## P01646 Ig kappa chain V-V region HP 123E6 in Mus musculus

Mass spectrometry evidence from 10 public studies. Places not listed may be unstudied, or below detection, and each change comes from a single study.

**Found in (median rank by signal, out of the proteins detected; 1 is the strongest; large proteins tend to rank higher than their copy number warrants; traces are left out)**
bronchoalveolar lavage fluid  no. 100 of 1100 (1 study)
cecal contents (microbial community with Mus musculus)  no. 310 of 1800 (1 study)
ascites  no. 340 of 1500 (2 studies, 140 to 530)
subcutaneous adipose tissue  no. 1700 of 8700 (1 study)
visceral adipose tissue  no. 1700 of 8700 (1 study)
pancreas  no. 5300 of 7900 (1 study)

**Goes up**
malaria-associated ARDS at 9 days post-infection vs uninfected control, in serum of adult male DBA/2 mice: 6.8x (n=4)
malaria-associated ARDS at 9 days post-infection vs uninfected control, in DTT/ACN-treated serum of adult male DBA/2 mice: 9.5x (n=4)
cerulein-induced acute pancreatitis vs sham, in pancreas of mice: 2x (n=6)

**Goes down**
pexidartinib (PLX3397) microglia depletion vs untreated control, in cerebrospinal fluid of 3-month-old C57BL/6J mice: 1.9x (n=9)
sepsis-associated acute kidney injury vs sepsis without kidney injury, both 24 h after LPS, in kidney of adult male C57BL/6 mice: 17x (n=6)

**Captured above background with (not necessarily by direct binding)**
BMAL1 pull-down vs IgG control, ZT7, in chromatin immunoprecipitates from formaldehyde-crosslinked lung of C57BL/6N mice: 2.6x (n=3)